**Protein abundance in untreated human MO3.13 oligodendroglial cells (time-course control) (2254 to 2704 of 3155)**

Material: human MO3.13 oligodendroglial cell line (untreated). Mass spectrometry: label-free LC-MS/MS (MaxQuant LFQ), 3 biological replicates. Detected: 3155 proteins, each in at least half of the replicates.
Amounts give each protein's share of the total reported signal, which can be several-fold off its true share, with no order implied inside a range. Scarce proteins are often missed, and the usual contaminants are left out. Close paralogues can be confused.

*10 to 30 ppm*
ABHD16A, Phosphatidylserine lipase ABHD16A
ABI1, Abl interactor 1
ACAA1, 3-ketoacyl-CoA thiolase, peroxisomal
ACTR8, Actin-related protein 8
ACVR1, Activin receptor type-1
ADD1, Alpha-adducin
ADGRL2, Adhesion G protein-coupled receptor L2
AFG2A, ATPase family gene 2 protein homolog A
AGFG1, Arf-GAP domain and FG repeat-containing protein 1
AK4, Adenylate kinase 4, mitochondrial
AK6, Adenylate kinase isoenzyme 6
AKT1, RAC-alpha serine/threonine-protein kinase
ALG5, Dolichyl-phosphate beta-glucosyltransferase
ALG6, Dolichyl pyrophosphate Man9GlcNAc2 alpha-1,3-glucosyltransferase
AP3S1, AP-3 complex subunit sigma-1
ARAF, Serine/threonine-protein kinase A-Raf
ARFGEF1, Brefeldin A-inhibited guanine nucleotide-exchange protein 1
ARG2, Arginase-2, mitochondrial
ARHGAP35, Rho GTPase-activating protein 35
ARIH1, E3 ubiquitin-protein ligase ARIH1
ARL2, ADP-ribosylation factor-like protein 2
ARL6IP5, PRA1 family protein 3
ASAH1, Acid ceramidase
ASPSCR1, Tether containing UBX domain for GLUT4
ATL2, Atlastin-2
ATP5MG, ATP synthase F(0) complex subunit g, mitochondrial
ATP6AP1, V-type proton ATPase subunit S1
ATP6V1E1, V-type proton ATPase subunit E 1
AURKA, Aurora kinase A
BAZ1A, Bromodomain adjacent to zinc finger domain protein 1A
BCAR3, Breast cancer anti-estrogen resistance protein 3
BCKDHA, 2-oxoisovalerate dehydrogenase subunit alpha, mitochondrial
BRCC3, Lys-63-specific deubiquitinase BRCC36
BTN2A1, Butyrophilin subfamily 2 member A1
C5orf22, UPF0489 protein C5orf22
CACNA2D1, Voltage-dependent calcium channel subunit alpha-2/delta-1
CASP7, Caspase-7
CAV1, Caveolin-1
CC2D1B, Coiled-coil and C2 domain-containing protein 1B
CCDC22, Coiled-coil domain-containing protein 22
CCDC25, Coiled-coil domain-containing protein 25
CCNK, Cyclin-K
CCZ1/CCZ1B, Vacuolar fusion protein CCZ1 homolog
CD2AP, CD2-associated protein
CD2BP2, CD2 antigen cytoplasmic tail-binding protein 2
CDC27, Cell division cycle protein 27 homolog
CDC42BPB, Serine/threonine-protein kinase MRCK beta
CDK5RAP3, CDK5 regulatory subunit-associated protein 3
CDKAL1, Threonylcarbamoyladenosine tRNA methylthiotransferase
CEMIP2, Cell surface hyaluronidase CEMIP2
CEP43, Centrosomal protein 43
CGAS, Cyclic GMP-AMP synthase
CHAF1B, Chromatin assembly factor 1 subunit B
CHD3, Chromodomain-helicase-DNA-binding protein 3
CHD7, Chromodomain-helicase-DNA-binding protein 7
CHMP7, Charged multivesicular body protein 7
CHSY3, Chondroitin sulfate synthase 3
CLCN5/CLCN4, H(+)/Cl(-) exchange transporter 5
CLP1, Polyribonucleotide 5'-hydroxyl-kinase Clp1
CLPB, Mitochondrial disaggregase
CNOT3, CCR4-NOT transcription complex subunit 3
CNOT7, CCR4-NOT transcription complex subunit 7
CNRIP1, CB1 cannabinoid receptor-interacting protein 1
COG2, Conserved oligomeric Golgi complex subunit 2
COL18A1, Collagen alpha-1(XVIII) chain
COL4A1, Collagen alpha-1(IV) chain
COTL1, Coactosin-like protein
COX20, Cytochrome c oxidase assembly protein COX20, mitochondrial
CPT2, Carnitine O-palmitoyltransferase 2, mitochondrial
CTPS2, CTP synthase 2
CTTNBP2NL, CTTNBP2 N-terminal-like protein
CWF19L1, CWF19-like protein 1
DCAF7, DDB1- and CUL4-associated factor 7
DCTN3, Dynactin subunit 3
DCTN5, Dynactin subunit 5
DCTPP1, dCTP pyrophosphatase 1
DDX20, Probable ATP-dependent RNA helicase DDX20
DDX23, Probable ATP-dependent RNA helicase DDX23
DDX52, Probable ATP-dependent RNA helicase DDX52
DHX57, Putative ATP-dependent RNA helicase DHX57
DHX8, ATP-dependent RNA helicase DHX8
DMD, Dystrophin
DNAJC10, DnaJ homolog subfamily C member 10
DNAJC13, DnaJ homolog subfamily C member 13
DNM1, Dynamin-1
DNMBP, Dynamin-binding protein
DPF2, Zinc finger protein ubi-d4
DPP9, Dipeptidyl peptidase 9
DUS3L, tRNA-dihydrouridine(47) synthase [NAD(P)(+)]-like
DVL2, Segment polarity protein dishevelled homolog DVL-2
EARS2, Nondiscriminating glutamyl-tRNA synthetase EARS2, mitochondrial
ECI2, Enoyl-CoA delta isomerase 2
EEFSEC, Selenocysteine-specific elongation factor
EFHD2, EF-hand domain-containing protein D2
EHBP1L1/EHBP1, EH domain-binding protein 1-like protein 1
EHD2, EH domain-containing protein 2
EIF4E2, Eukaryotic translation initiation factor 4E type 2
ELOVL5, Very long chain fatty acid elongase 5
EMC3, ER membrane protein complex subunit 3
EMC8, ER membrane protein complex subunit 8
ERI3, ERI1 exoribonuclease 3
ERLIN1, Erlin-1
EXOC4, Exocyst complex component 4
EXOC5, Exocyst complex component 5
EXOSC3, Exosome complex component RRP40
EXT2, Exostosin-2
EZH2, Histone-lysine N-methyltransferase EZH2
FABP3, Fatty acid-binding protein, heart
FAM120B, Constitutive coactivator of peroxisome proliferator-activated receptor gamma
FANCD2, Fanconi anemia group D2 protein
FAR1, Fatty acyl-CoA reductase 1
FAT1, Protocadherin Fat 1
FBXL12, F-box/LRR-repeat protein 12
FBXO7, F-box only protein 7
FBXW11/BTRC, F-box/WD repeat-containing protein 11
FIP1L1, Pre-mRNA 3'-end-processing factor FIP1
FIS1, Mitochondrial fission 1 protein
FKBP14, Peptidyl-prolyl cis-trans isomerase FKBP14
FNDC3B, Fibronectin type III domain-containing protein 3B
FOXRED1, FAD-dependent oxidoreductase domain-containing protein 1
FRG1, Protein FRG1
FSD1, Fibronectin type III and SPRY domain-containing protein 1
FSTL1, Follistatin-related protein 1
GABPA, GA-binding protein alpha chain
GAK, Cyclin-G-associated kinase
GALNS, N-acetylgalactosamine-6-sulfatase
GALNT1, Polypeptide N-acetylgalactosaminyltransferase 1
GINS2, DNA replication complex GINS protein PSF2
GLB1, Beta-galactosidase
GLMN, Glomulin
GMFB, Glia maturation factor beta
GNB4, Guanine nucleotide-binding protein subunit beta-4
GNE, Bifunctional UDP-N-acetylglucosamine 2-epimerase/N-acetylmannosamine kinase
GOLPH3, Golgi phosphoprotein 3
GOSR1, Golgi SNAP receptor complex member 1
GOSR2, Golgi SNAP receptor complex member 2
GPHN, Gephyrin
GPT2, Alanine aminotransferase 2
GRPEL1, GrpE protein homolog 1, mitochondrial
GSK3B, Glycogen synthase kinase-3 beta
GTF2E1, General transcription factor IIE subunit 1
GTF2H1, General transcription factor IIH subunit 1
GTPBP1, GTP-binding protein 1
HAGH, Hydroxyacylglutathione hydrolase, mitochondrial
HCLS1, Hematopoietic lineage cell-specific protein
HDHD2, Haloacid dehalogenase-like hydrolase domain-containing protein 2
HEBP1, Heme-binding protein 1
HECTD3, E3 ubiquitin-protein ligase HECTD3
HINT2, Adenosine 5'-monophosphoramidase HINT2
HIP1, Huntingtin-interacting protein 1
HLA-A/HLA-C/HLA-B, HLA class I histocompatibility antigen, A alpha chain
HMGB1/HMGB1P1, High mobility group protein B1
HMMR, Hyaluronan mediated motility receptor
HOOK3, Protein Hook homolog 3
HPF1, Histone PARylation factor 1
HSD17B11, Estradiol 17-beta-dehydrogenase 11
HSPA13, Heat shock 70 kDa protein 13
IFT25, Intraflagellar transport protein 25 homolog
IMPDH1, Inosine-5'-monophosphate dehydrogenase 1
INA, Alpha-internexin
INPP4B, Inositol polyphosphate 4-phosphatase type II
INTS11, Integrator complex subunit 11
INTS13, Integrator complex subunit 13
INTS5, Integrator complex subunit 5
IPO8, Importin-8
IRF2BP1, Interferon regulatory factor 2-binding protein 1
IRF2BPL, Probable E3 ubiquitin-protein ligase IRF2BPL
ISOC2, Isochorismatase domain-containing protein 2
ISY1, Pre-mRNA-splicing factor ISY1 homolog
ITGA5, Integrin alpha-5
ITGAV, Integrin alpha-V
KANK2, KN motif and ankyrin repeat domain-containing protein 2
KCTD5, BTB/POZ domain-containing protein KCTD5
KDM3B, Lysine-specific demethylase 3B
KEAP1, Kelch-like ECH-associated protein 1
KIF20A, Kinesin-like protein KIF20A
KNTC1, Kinetochore-associated protein 1
KRT87P, Putative keratin-87 protein
KTI12, Protein KTI12 homolog
L2HGDH, L-2-hydroxyglutarate dehydrogenase, mitochondrial
L3MBTL4, Lethal(3)malignant brain tumor-like protein 4
LAMTOR1, Ragulator complex protein LAMTOR1
LARP4B, La-related protein 4B
LARS2, Leucine--tRNA ligase, mitochondrial
LCMT1, Leucine carboxyl methyltransferase 1
LRBA, Lipopolysaccharide-responsive and beige-like anchor protein
LRRC41, Leucine-rich repeat-containing protein 41
LRSAM1, E3 ubiquitin-protein ligase LRSAM1
LSM6, U6 snRNA-associated Sm-like protein LSm6
LSM8, U6 snRNA-associated Sm-like protein LSm8
LTN1, E3 ubiquitin-protein ligase listerin
M6PR, Cation-dependent mannose-6-phosphate receptor
MAGEA10/MAGEA4, Melanoma-associated antigen 10
MAGEA3, Melanoma-associated antigen 3
MAIP1, m-AAA protease-interacting protein 1, mitochondrial
MAN2B1, Lysosomal alpha-mannosidase
MAP1B, Microtubule-associated protein 1B
MAP2K7, Dual specificity mitogen-activated protein kinase kinase 7
MCAM, Cell surface glycoprotein MUC18
MCAT, Malonyl-CoA-acyl carrier protein transacylase, mitochondrial
MDP1, Magnesium-dependent phosphatase 1
ME2, NAD-dependent malic enzyme, mitochondrial
MEAK7, MTOR-associated protein MEAK7
MED14, Mediator of RNA polymerase II transcription subunit 14
MED20, Mediator of RNA polymerase II transcription subunit 20
MGAT1, Alpha-1,3-mannosyl-glycoprotein 2-beta-N-acetylglucosaminyltransferase
MICU2, Calcium uptake protein 2, mitochondrial
MIPEP, Mitochondrial intermediate peptidase
MLLT11, Protein AF1q
MMP14, Matrix metalloproteinase-14
MMUT, Methylmalonyl-CoA mutase, mitochondrial
MOB4, MOB-like protein phocein
MPC2, Mitochondrial pyruvate carrier 2
MPHOSPH6, M-phase phosphoprotein 6
MRPL18, Large ribosomal subunit protein uL18m
MRPL22, Large ribosomal subunit protein uL22m
MRPS18A, Large ribosomal subunit protein mL66
MRPS28, Small ribosomal subunit protein bS1m
MSI1, RNA-binding protein Musashi homolog 1
MT-ND1, NADH-ubiquinone oxidoreductase chain 1
MT-ND5, NADH-ubiquinone oxidoreductase chain 5
MTDH, Protein LYRIC
MTIF2, Translation initiation factor IF-2, mitochondrial
MTMR6, Phosphatidylinositol-3,5-bisphosphate 3-phosphatase MTMR6
MTX2, Metaxin-2
MVP, Major vault protein
MYO6, Unconventional myosin-VI
MYO9B, Unconventional myosin-IXb
NAGLU, Alpha-N-acetylglucosaminidase
NCAPD3, Condensin-2 complex subunit D3
NCAPG2, Condensin-2 complex subunit G2
NCEH1, Neutral cholesterol ester hydrolase 1
NCSTN, Nicastrin
NDC1, Nucleoporin NDC1
NDRG2, Protein NDRG2
NDUFA13, NADH dehydrogenase [ubiquinone] 1 alpha subcomplex subunit 13
NDUFA5, NADH dehydrogenase [ubiquinone] 1 alpha subcomplex subunit 5
NDUFS5, NADH dehydrogenase [ubiquinone] iron-sulfur protein 5
NECTIN2, Nectin-2
NELFA, Negative elongation factor A
NEU1, Sialidase-1
NFKB1, Nuclear factor NF-kappa-B p105 subunit
NFYC, Nuclear transcription factor Y subunit gamma
NIT1, Deaminated glutathione amidase
NKRF, NF-kappa-B-repressing factor
NOC4L, Nucleolar complex protein 4 homolog
NOL10, Nucleolar protein 10
NOP9, Nucleolar protein 9
NSUN5, 28S rRNA (cytosine-C(5))-methyltransferase
NT5C, 5'(3')-deoxyribonucleotidase, cytosolic type
NUCB2, Nucleobindin-2
NUDCD2, NudC domain-containing protein 2
NUDT16L1, Tudor-interacting repair regulator protein
NUDT2, Bis(5'-nucleosyl)-tetraphosphatase [asymmetrical]
NUP58, Nucleoporin p58/p45
NUP85, Nuclear pore complex protein Nup85
NXN, Nucleoredoxin
ODR4, Protein odr-4 homolog
OGFR, Opioid growth factor receptor
ORC2, Origin recognition complex subunit 2
ORC4, Origin recognition complex subunit 4
OSBP, Oxysterol-binding protein 1
OSBPL8, Oxysterol-binding protein-related protein 8
OSTF1, Osteoclast-stimulating factor 1
PACSIN3, Protein kinase C and casein kinase substrate in neurons protein 3
PAK4, Serine/threonine-protein kinase PAK 4
PANK3, Pantothenate kinase 3
PARN, Poly(A)-specific ribonuclease PARN
PBK, Lymphokine-activated killer T-cell-originated protein kinase
PCBP4, Poly(rC)-binding protein 4
PDE6D, Retinal rod rhodopsin-sensitive cGMP 3',5'-cyclic phosphodiesterase subunit delta
PDF, Peptide deformylase, mitochondrial
PDHX, Pyruvate dehydrogenase protein X component, mitochondrial
PEF1, Peflin
PFDN1, Prefoldin subunit 1
PIGK, GPI-anchor transamidase
PIK3R4, Phosphoinositide 3-kinase regulatory subunit 4
PIN1, Peptidyl-prolyl cis-trans isomerase NIMA-interacting 1
PIP5K1A, Phosphatidylinositol 4-phosphate 5-kinase type-1 alpha
PLBD2, Putative phospholipase B-like 2
PML, Protein PML
PMM2, Phosphomannomutase 2
PNMA8A, Paraneoplastic antigen-like protein 8A
POGLUT1, Protein O-glucosyltransferase 1
POLR1E, DNA-directed RNA polymerase I subunit RPA49
POLR1F, DNA-directed RNA polymerase I subunit RPA43
POLR3A, DNA-directed RNA polymerase III subunit RPC1
POP7, Ribonuclease P protein subunit p20
PPA2, Inorganic pyrophosphatase 2, mitochondrial
PPFIBP1, Liprin-beta-1
PPIL3, Peptidyl-prolyl cis-trans isomerase-like 3
PPM1A, Protein phosphatase 1A
PPP2R2D, Serine/threonine-protein phosphatase 2A 55 kDa regulatory subunit B delta isoform
PPP2R5E, Serine/threonine-protein phosphatase 2A 56 kDa regulatory subunit epsilon isoform
PPWD1, Peptidylprolyl isomerase domain and WD repeat-containing protein 1
PREB, Guanine nucleotide-exchange factor SEC12
PRPF3, U4/U6 small nuclear ribonucleoprotein Prp3
PSAP, Prosaposin
PTGES2, Prostaglandin E synthase 2
PTPN23, Tyrosine-protein phosphatase non-receptor type 23
PTRH2, Peptidyl-tRNA hydrolase 2, mitochondrial
PXN, Paxillin
RAB31, Ras-related protein Rab-31
RAB34, Ras-related protein Rab-34
RAB5A/RAB5B, Ras-related protein Rab-5A
RABEP1, Rab GTPase-binding effector protein 1
RABGGTA, Geranylgeranyl transferase type-2 subunit alpha
RACGAP1, Rac GTPase-activating protein 1
RANBP9, Ran-binding protein 9
RAP2B, Ras-related protein Rap-2b
RAPH1, Ras-associated and pleckstrin homology domains-containing protein 1
RBBP5, Retinoblastoma-binding protein 5
RBM34, RNA-binding protein 34
RBMS1/RBMS3, RNA-binding motif, single-stranded-interacting protein 1
RBPJ, Recombining binding protein suppressor of hairless
RCL1, RNA 3'-terminal phosphate cyclase-like protein
RETSAT, All-trans-retinol 13,14-reductase
RFTN1, Raftlin
RIF1, Telomere-associated protein RIF1
RIMOC1, RAB7A-interacting MON1-CCZ1 complex subunit 1
RIOX2, Ribosomal oxygenase 2
RIPOR1, Rho family-interacting cell polarization regulator 1
RMND5A, E3 ubiquitin-protein transferase RMND5A
RNF114, E3 ubiquitin-protein ligase RNF114
RNF213, E3 ubiquitin-protein ligase RNF213
RPAP1, RNA polymerase II-associated protein 1
RPL26L1/RPL26, Ribosomal protein uL24-like
RPL32, Large ribosomal subunit protein eL32
RPRD1A, Regulation of nuclear pre-mRNA domain-containing protein 1A
RPRD2, Regulation of nuclear pre-mRNA domain-containing protein 2
RRAS2/RRAS, Ras-related protein R-Ras2
RTF2, Replication termination factor 2
RUNX1, Runt-related transcription factor 1
RWDD4, RWD domain-containing protein 4
RXRB/RXRA/RXRG, Retinoic acid receptor RXR-beta
S100A10, Protein S100-A10
SAFB2, Scaffold attachment factor B2
SBNO1, Protein strawberry notch homolog 1
SCD, Stearoyl-CoA desaturase
SEC11C, Signal peptidase complex catalytic subunit SEC11C
SEPTIN6, Septin-6
SETD7, Histone-lysine N-methyltransferase SETD7
SF3A2, Splicing factor 3A subunit 2
SF3B4, Splicing factor 3B subunit 4
SGCD, Delta-sarcoglycan
SH3BGRL, Adapter SH3BGRL
SHC1, SHC-transforming protein 1
SIL1, Nucleotide exchange factor SIL1
SKIC2, Superkiller complex protein 2
SLC25A12, Electrogenic aspartate/glutamate antiporter SLC25A12, mitochondrial
SLC2A1, Solute carrier family 2, facilitated glucose transporter member 1
SLC38A2, Sodium-coupled neutral amino acid symporter 2
SLC44A2, Choline transporter-like protein 2
SLK, STE20-like serine/threonine-protein kinase
SMAD1/SMAD5, Mothers against decapentaplegic homolog 1
SMAP2, Stromal membrane-associated protein 2
SMNDC1, Survival of motor neuron-related-splicing factor 30
SNX27, Sorting nexin-27
SNX4, Sorting nexin-4
SNX9, Sorting nexin-9
SORBS3, Vinexin
SPAG7, Sperm-associated antigen 7
SPC25, Kinetochore protein Spc25
SPDL1, Protein Spindly
SPIN1, Spindlin-1
SRC, Proto-oncogene tyrosine-protein kinase Src
SRPK1, SRSF protein kinase 1
SRPK2, SRSF protein kinase 2
STARD9/KIF1C/KIF16B/…, StAR-related lipid transfer protein 9
STAU2, Double-stranded RNA-binding protein Staufen homolog 2
STING1, Stimulator of interferon genes protein
STMN1, Stathmin
STRN3, Striatin-3
STX12, Syntaxin-12
SUB1, Activated RNA polymerase II transcriptional coactivator p15
SUGP2, SURP and G-patch domain-containing protein 2
SUN2, SUN domain-containing protein 2
SUZ12, Polycomb protein SUZ12
SYAP1, Synapse-associated protein 1
SYNJ2BP, Synaptojanin-2-binding protein
TACC3, Transforming acidic coiled-coil-containing protein 3
TAMM41, Phosphatidate cytidylyltransferase, mitochondrial
TARBP2, RISC-loading complex subunit TARBP2
TARS2, Threonine--tRNA ligase, mitochondrial
TASOR2, Protein TASOR 2
TBC1D15, TBC1 domain family member 15
TBC1D24, TBC1 domain family member 24
TBC1D4, TBC1 domain family member 4
TBC1D5, TBC1 domain family member 5
TCAF2, TRPM8 channel-associated factor 2
TEAD1, Transcriptional enhancer factor TEF-1
TERF2, Telomeric repeat-binding factor 2
TFB2M, Dimethyladenosine transferase 2, mitochondrial
TFIP11, Tuftelin-interacting protein 11
THOC7, THO complex subunit 7
THUMPD3, tRNA (guanine(6)-N(2))-methyltransferase THUMP3
TIMM13, Mitochondrial import inner membrane translocase subunit Tim13
TIMMDC1, Complex I assembly factor TIMMDC1, mitochondrial
TIMP1, Metalloproteinase inhibitor 1
TKFC, Triokinase/FMN cyclase
TLN2, Talin-2
TMED1, Transmembrane emp24 domain-containing protein 1
TMEM201, Transmembrane protein 201
TMEM263, Transmembrane protein 263
TMEM87A, Transmembrane protein 87A
TNPO2, Transportin-2
TOP2B, DNA topoisomerase 2-beta
TOP3A, DNA topoisomerase 3-alpha
TOR1AIP2, Torsin-1A-interacting protein 2
TP53BP1, TP53-binding protein 1
TPBG, Trophoblast glycoprotein
TRIM33, E3 ubiquitin-protein ligase TRIM33
TRIP4, Activating signal cointegrator 1
TRMT5, tRNA (guanine(37)-N(1))-methyltransferase
TSFM, Elongation factor Ts, mitochondrial
TSPYL5, Testis-specific Y-encoded-like protein 5
TTI1, TELO2-interacting protein 1 homolog
TTN, Titin
TYW1B/TYW1, S-adenosyl-L-methionine-dependent tRNA 4-demethylwyosine synthase TYW1B
UAP1L1, UDP-N-acetylhexosamine pyrophosphorylase-like protein 1
UBE2L3/UBE2L5, Ubiquitin-conjugating enzyme E2 L3
UBE2R2, Ubiquitin-conjugating enzyme E2 R2
UBE3A, Ubiquitin-protein ligase E3A
UBP1, Upstream-binding protein 1
UBXN4, UBX domain-containing protein 4
UBXN7, UBX domain-containing protein 7
UCKL1, Uridine-cytidine kinase-like 1
UFSP2, Ufm1-specific protease 2
UNC119B, Protein unc-119 homolog B
UNG, Uracil-DNA glycosylase
UQCRQ, Cytochrome b-c1 complex subunit 8
USP24, Ubiquitin carboxyl-terminal hydrolase 24
UTP6, U3 small nucleolar RNA-associated protein 6 homolog
VAC14, Protein VAC14 homolog
VPS26B, Vacuolar protein sorting-associated protein 26B
VPS33B, Vacuolar protein sorting-associated protein 33B
WASHC4, WASH complex subunit 4
WDFY1, WD repeat and FYVE domain-containing protein 1
WTAP, Pre-mRNA-splicing regulator WTAP
WWTR1, WW domain-containing transcription regulator protein 1
XIRP1, Xin actin-binding repeat-containing protein 1
XRCC1, DNA repair protein XRCC1
XRCC4, DNA repair protein XRCC4
YARS2, Tyrosine--tRNA ligase, mitochondrial
YRDC, Threonylcarbamoyl-AMP synthase
YTHDF1, YTH domain-containing family protein 1
YY2/YY1, Transcription factor YY2
ZC3H7B, Zinc finger CCCH domain-containing protein 7B
ZC3HC1, Zinc finger C3HC-type protein 1
ZNF598, E3 ubiquitin-protein ligase ZNF598
ZWILCH, Protein zwilch homolog